NCU05151 – Phosphoketolase, Neurospora crassa

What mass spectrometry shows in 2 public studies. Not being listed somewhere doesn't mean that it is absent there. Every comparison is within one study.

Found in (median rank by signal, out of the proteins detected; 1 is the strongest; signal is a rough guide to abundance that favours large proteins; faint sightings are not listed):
* mycelium	#520 of 3600 (1 study)
* conidia	#1100 of 3600 (1 study)
* cultured cells	#2200 of 3600 (1 study)